Title: Rattus norvegicus Dimethylglycine dehydrogenase, mitochondrial (Dmgdh)

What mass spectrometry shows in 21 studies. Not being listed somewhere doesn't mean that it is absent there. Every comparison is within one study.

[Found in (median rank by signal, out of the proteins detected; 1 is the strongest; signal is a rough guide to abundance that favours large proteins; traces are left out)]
liver	rank 140 of 3000 (14 studies, middle half 85 to 200)
primary hepatocytes	rank 210 of 2200 (1 study)
liver microtissues	rank 140 of 880 (1 study)
kidney tubules	rank 430 of 5900 (1 study)
glomerulus	rank 620 of 6200 (1 study)
kidney	rank 500 of 4000 (6 studies, 230 to 620)
lung	rank 2900 of 5100 (1 study)

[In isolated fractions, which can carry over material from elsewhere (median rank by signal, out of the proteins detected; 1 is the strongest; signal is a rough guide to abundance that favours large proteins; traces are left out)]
juxtamedullary renal cortex, depleted of abundant proteins	rank 410 of 1500 (1 study)
liver, microsomes	rank 1500 of 5400 (1 study)

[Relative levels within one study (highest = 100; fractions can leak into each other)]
liver 100, kidney 25, lung 3, brain 1, down to testis 1
kidney 100, lung 19, testis 3

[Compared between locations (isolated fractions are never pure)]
brain vs liver [Rattus norvegicus]: quantified only in liver (n=3)
kidney vs lung [Rattus norvegicus]: 8.5x higher (n=8, technical repeats)
kidney vs liver [Rattus norvegicus]: 3.1x lower (n=3)
tubules vs glomeruli, after ex vivo perifusion [Rattus norvegicus]: 2.1x higher (n=3)
liver vs brain [Rattus norvegicus]: 59x higher (n=8, technical repeats)
lung vs kidney [Rattus norvegicus]: 5.5x lower (n=4)
testis vs liver, both fresh frozen [Rattus norvegicus]: 17x lower (n=4)
testis vs kidney [Rattus norvegicus]: 28x lower (n=4)
testis vs liver [Rattus norvegicus]: quantified only in liver (n=3)